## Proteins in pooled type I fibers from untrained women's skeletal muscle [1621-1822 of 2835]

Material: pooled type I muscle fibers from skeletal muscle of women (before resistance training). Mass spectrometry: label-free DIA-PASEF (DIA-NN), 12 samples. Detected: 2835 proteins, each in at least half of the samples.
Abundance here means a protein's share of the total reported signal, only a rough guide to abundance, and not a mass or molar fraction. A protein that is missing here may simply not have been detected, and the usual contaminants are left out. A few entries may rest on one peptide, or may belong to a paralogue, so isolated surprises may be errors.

- CMA1 Chymase — 37 ppm
- RTN3 Reticulon-3 — 37 ppm
- HARS1 Histidine--tRNA ligase, cytoplasmic — 37 ppm
- GNB1 Guanine nucleotide-binding protein G(I)/G(S)/G(T) subunit beta-1 — 37 ppm
- HPRT1 Hypoxanthine-guanine phosphoribosyltransferase — 37 ppm
- THAP4 Peroxynitrite isomerase THAP4 — 37 ppm
- VARS1 Valine--tRNA ligase — 37 ppm
- COPE Coatomer subunit epsilon — 37 ppm
- FAM114A2 Protein FAM114A2 — 37 ppm
- POLDIP2 Polymerase delta-interacting protein 2 — 37 ppm
- LAMTOR3 Ragulator complex protein LAMTOR3 — 36 ppm
- PITPNB Phosphatidylinositol transfer protein beta isoform — 36 ppm
- XRCC5 X-ray repair cross-complementing protein 5 — 36 ppm
- SFXN1 Sideroflexin-1 — 36 ppm
- HGH1 Protein HGH1 homolog — 36 ppm
- COMTD1 Catechol O-methyltransferase domain-containing protein 1 — 36 ppm
- RPL6 Large ribosomal subunit protein eL6 — 36 ppm
- MACF1 Microtubule-actin cross-linking factor 1, isoforms 1/2/3/4/5 — 36 ppm
- KIAA1217 Sickle tail protein homolog — 36 ppm
- CNN3 Calponin-3 — 36 ppm
- MAP2K3 Dual specificity mitogen-activated protein kinase kinase 3 — 36 ppm
- TECR Very-long-chain enoyl-CoA reductase — 36 ppm
- SETD7 Histone-lysine N-methyltransferase SETD7 — 36 ppm
- RPS14 Small ribosomal subunit protein uS11 — 36 ppm
- MRPL44 Large ribosomal subunit protein mL44 — 36 ppm
- CCDC51 Mitochondrial potassium channel — 36 ppm
- CAVIN2 Caveolae-associated protein 2 — 36 ppm
- CAV2 Caveolin-2 — 36 ppm
- H2AZ1 Histone H2A.Z — 36 ppm
- MEMO1 Protein MEMO1 — 36 ppm
- KLHL31 Kelch-like protein 31 — 36 ppm
- EIF2S1 Eukaryotic translation initiation factor 2 subunit 1 — 36 ppm
- TBC1D17 TBC1 domain family member 17 — 36 ppm
- RPL18A Large ribosomal subunit protein eL20 — 36 ppm
- RPS27L Ribosomal protein eS27-like — 35 ppm
- ALPK3 Alpha-protein kinase 3 — 35 ppm
- GLG1 Golgi apparatus protein 1 — 35 ppm
- SOD3 Extracellular superoxide dismutase [Cu-Zn] — 35 ppm
- SCARB2 Lysosome membrane protein 2 — 35 ppm
- LARS1 Leucine--tRNA ligase, cytoplasmic — 35 ppm
- IGKV2-28 Immunoglobulin kappa variable 2-28 — 35 ppm
- UFD1 Ubiquitin recognition factor in ER-associated degradation protein 1 — 35 ppm
- TRDN Triadin — 35 ppm
- HERC4 Probable E3 ubiquitin-protein ligase HERC4 — 35 ppm
- GPHN Gephyrin — 35 ppm
- DCAF6 DDB1- and CUL4-associated factor 6 — 35 ppm
- RPS13 Small ribosomal subunit protein uS15 — 35 ppm
- SUMO2 Small ubiquitin-related modifier 2 — 35 ppm
- CPTP Ceramide-1-phosphate transfer protein — 35 ppm
- RCN1 Reticulocalbin-1 — 35 ppm
- SIRT2 NAD-dependent protein deacetylase sirtuin-2 — 35 ppm
- C8orf82 UPF0598 protein C8orf82 — 35 ppm
- EIF3I Eukaryotic translation initiation factor 3 subunit I — 35 ppm
- SIAE Sialate O-acetylesterase — 35 ppm
- TBCC Tubulin-specific chaperone C — 35 ppm
- PPIL1 Peptidyl-prolyl cis-trans isomerase-like 1 — 35 ppm
- SYNE2 Nesprin-2 — 35 ppm
- CLEC3B Tetranectin — 35 ppm
- TMED1 Transmembrane emp24 domain-containing protein 1 — 35 ppm
- TMEM14C Transmembrane protein 14C — 35 ppm
- ABCB7 Iron-sulfur clusters transporter ABCB7, mitochondrial — 34 ppm
- AMBP Protein AMBP — 34 ppm
- RTN4IP1 NAD(P)H oxidoreductase RTN4IP1, mitochondrial — 34 ppm
- MAPRE1 Microtubule-associated protein RP/EB family member 1 — 34 ppm
- AHCYL2 Adenosylhomocysteinase 3 — 34 ppm
- METTL26 Methyltransferase-like 26 — 34 ppm
- TKFC Triokinase/FMN cyclase — 34 ppm
- RABGGTA Geranylgeranyl transferase type-2 subunit alpha — 34 ppm
- SYNC Syncoilin — 34 ppm
- CD44 CD44 antigen — 34 ppm
- ERO1A ERO1-like protein alpha — 34 ppm
- NRDC Nardilysin — 34 ppm
- H3-3A Histone H3.3 — 34 ppm
- ARCN1 Coatomer subunit delta — 34 ppm
- XPO1 Exportin-1 — 34 ppm
- TCEA3 Transcription elongation factor A protein 3 — 34 ppm
- RPL38 Large ribosomal subunit protein eL38 — 34 ppm
- RPS19 Small ribosomal subunit protein eS19 — 34 ppm
- ACHE Acetylcholinesterase — 34 ppm
- PITPNA Phosphatidylinositol transfer protein alpha isoform — 34 ppm
- RPS27 Small ribosomal subunit protein eS27 — 34 ppm
- PRKAR1B cAMP-dependent protein kinase type I-beta regulatory subunit — 34 ppm
- TFG Protein TFG — 34 ppm
- SCN1B Sodium channel regulatory subunit beta-1 — 34 ppm
- PPIH Peptidyl-prolyl cis-trans isomerase H — 34 ppm
- YKT6 Synaptobrevin homolog YKT6 — 34 ppm
- SND1 Staphylococcal nuclease domain-containing protein 1 — 34 ppm
- SCFD2 Sec1 family domain-containing protein 2 — 34 ppm
- RPRD1B Regulation of nuclear pre-mRNA domain-containing protein 1B — 34 ppm
- JPT1 Jupiter microtubule associated homolog 1 — 34 ppm
- CTBP1 C-terminal-binding protein 1 — 34 ppm
- EIF3J Eukaryotic translation initiation factor 3 subunit J — 34 ppm
- RANBP2 E3 SUMO-protein ligase RanBP2 — 34 ppm
- STAT1 Signal transducer and activator of transcription 1-alpha/beta — 34 ppm
- RETREG1 Reticulophagy regulator 1 — 34 ppm
- OPTN Optineurin — 34 ppm
- LRRFIP1 Leucine-rich repeat flightless-interacting protein 1 — 34 ppm
- AP2A2 AP-2 complex subunit alpha-2 — 34 ppm
- DTNA Dystrobrevin alpha — 34 ppm
- ITPA Inosine triphosphate pyrophosphatase — 34 ppm
- C4BPA C4b-binding protein alpha chain — 34 ppm
- HYPK Huntingtin-interacting protein K — 34 ppm
- NOMO3 BOS complex subunit NOMO3 — 33 ppm
- CLPP ATP-dependent Clp protease proteolytic subunit, mitochondrial — 33 ppm
- FTL Ferritin light chain — 33 ppm
- HSPH1 Heat shock protein 105 kDa — 33 ppm
- CAP1 Adenylyl cyclase-associated protein 1 — 33 ppm
- TKT Transketolase — 33 ppm
- CARS2 Probable cysteine--tRNA ligase, mitochondrial — 33 ppm
- MLYCD Malonyl-CoA decarboxylase, mitochondrial — 33 ppm
- S100A6 Protein S100-A6 — 33 ppm
- LRRC40 Leucine-rich repeat-containing protein 40 — 33 ppm
- PPT1 Palmitoyl-protein thioesterase 1 — 33 ppm
- GCN1 Stalled ribosome sensor GCN1 — 33 ppm
- VPS26A Vacuolar protein sorting-associated protein 26A — 33 ppm
- ZBTB8OS Protein archease — 33 ppm
- SLC16A1 Monocarboxylate transporter 1 — 33 ppm
- BTF3L4 Transcription factor BTF3 homolog 4 — 33 ppm
- TOM1L2 TOM1-like protein 2 — 33 ppm
- STT3B Dolichyl-diphosphooligosaccharide--protein glycosyltransferase subunit STT3B — 33 ppm
- RANBP1 Ran-specific GTPase-activating protein — 33 ppm
- EIF3F Eukaryotic translation initiation factor 3 subunit F — 33 ppm
- MRPS7 Small ribosomal subunit protein uS7m — 33 ppm
- RPL4 Large ribosomal subunit protein uL4 — 33 ppm
- RASA3 Ras GTPase-activating protein 3 — 33 ppm
- FASTKD2 FAST kinase domain-containing protein 2, mitochondrial — 32 ppm
- MGLL Monoglyceride lipase — 32 ppm
- LMOD2 Leiomodin-2 — 32 ppm
- NDUFAF5 Arginine-hydroxylase NDUFAF5, mitochondrial — 32 ppm
- SULT1A3 Sulfotransferase 1A3 — 32 ppm
- MFN2 Mitofusin-2 — 32 ppm
- DYNC1I2 Cytoplasmic dynein 1 intermediate chain 2 — 32 ppm
- SNX2 Sorting nexin-2 — 32 ppm
- AGK Acylglycerol kinase, mitochondrial — 32 ppm
- SHMT2 Serine hydroxymethyltransferase, mitochondrial — 32 ppm
- HOMER2 Homer protein homolog 2 — 32 ppm
- EIF3D Eukaryotic translation initiation factor 3 subunit D — 32 ppm
- SSB Lupus La protein — 32 ppm
- IST1 IST1 homolog — 32 ppm
- RPL11 Large ribosomal subunit protein uL5 — 32 ppm
- NUCB1 Nucleobindin-1 — 32 ppm
- LASP1 LIM and SH3 domain protein 1 — 32 ppm
- ERI3 ERI1 exoribonuclease 3 — 32 ppm
- ITIH1 Inter-alpha-trypsin inhibitor heavy chain H1 — 32 ppm
- DSTN Destrin — 32 ppm
- PPP3CA Protein phosphatase 3 catalytic subunit alpha — 31 ppm
- HNRNPUL2 Heterogeneous nuclear ribonucleoprotein U-like protein 2 — 31 ppm
- FITM1 Fat storage-inducing transmembrane protein 1 — 31 ppm
- MRPL37 Large ribosomal subunit protein mL37 — 31 ppm
- KLC1 Kinesin light chain 1 — 31 ppm
- VAT1 Synaptic vesicle membrane protein VAT-1 homolog — 31 ppm
- RPL17 Large ribosomal subunit protein uL22 — 31 ppm
- NONO Non-POU domain-containing octamer-binding protein — 31 ppm
- GNA11 Guanine nucleotide-binding protein subunit alpha-11 — 31 ppm
- ACTR2 Actin-related protein 2 — 31 ppm
- MSRA Mitochondrial peptide methionine sulfoxide reductase — 31 ppm
- PRMT1 Protein arginine N-methyltransferase 1 — 31 ppm
- TIMM10 Mitochondrial import inner membrane translocase subunit Tim10 — 31 ppm
- RRAD GTP-binding protein RAD — 31 ppm
- JAGN1 Protein jagunal homolog 1 — 31 ppm
- SARS1 Serine--tRNA ligase, cytoplasmic — 31 ppm
- MRPL39 Large ribosomal subunit protein mL39 — 31 ppm
- SHMT1 Serine hydroxymethyltransferase, cytosolic — 31 ppm
- IGHG3 Immunoglobulin heavy constant gamma 3 — 31 ppm
- TMEM70 Transmembrane protein 70, mitochondrial — 31 ppm
- IPO7 Importin-7 — 31 ppm
- CDK5 Cyclin-dependent kinase 5 — 31 ppm
- RABGEF1 Rab5 GDP/GTP exchange factor — 31 ppm
- HMOX2 Heme oxygenase 2 — 31 ppm
- PMVK Phosphomevalonate kinase — 31 ppm
- DERA Deoxyribose-phosphate aldolase — 31 ppm
- AUH Methylglutaconyl-CoA hydratase, mitochondrial — 30 ppm
- RPL13 Large ribosomal subunit protein eL13 — 30 ppm
- MKRN2 E3 ubiquitin-protein ligase makorin-2 — 30 ppm
- TBCA Tubulin-specific chaperone A — 30 ppm
- RPS2 Small ribosomal subunit protein uS5 — 30 ppm
- PALLD Palladin — 30 ppm
- MRPL13 Large ribosomal subunit protein uL13m — 30 ppm
- ISOC1 Isochorismatase domain-containing protein 1 — 30 ppm
- DTYMK Thymidylate kinase — 30 ppm
- PGM2L1 Glucose 1,6-bisphosphate synthase — 30 ppm
- RPS26 Small ribosomal subunit protein eS26 — 30 ppm
- ANK2 Ankyrin-2 — 30 ppm
- TTLL12 Tubulin--tyrosine ligase-like protein 12 — 30 ppm
- PRPSAP1 Phosphoribosyl pyrophosphate synthase-associated protein 1 — 30 ppm
- MPP1 55 kDa erythrocyte membrane protein — 30 ppm
- FLOT1 Flotillin-1 — 30 ppm
- UROD Uroporphyrinogen decarboxylase — 30 ppm
- TSG101 Tumor susceptibility gene 101 protein — 30 ppm
- ATPAF1 ATP synthase mitochondrial F1 complex assembly factor 1 — 30 ppm
- ATP1A1 Sodium/potassium-transporting ATPase subunit alpha-1 — 30 ppm
- SDR39U1 Epimerase family protein SDR39U1 — 30 ppm
- PPM1B Protein phosphatase 1B — 30 ppm
- RPL10 Large ribosomal subunit protein uL16 — 30 ppm
- LRPAP1 Alpha-2-macroglobulin receptor-associated protein — 30 ppm
- NDUFAF4 NADH dehydrogenase [ubiquinone] 1 alpha subcomplex assembly factor 4 — 30 ppm
- ATP6V1B2 V-type proton ATPase subunit B, brain isoform — 30 ppm
- ENY2 Transcription and mRNA export factor ENY2 — 30 ppm
- ROCK1 Rho-associated protein kinase 1 — 30 ppm
- PDXK Pyridoxal kinase — 30 ppm
- SUB1 Activated RNA polymerase II transcriptional coactivator p15 — 30 ppm
- APOE Apolipoprotein E — 30 ppm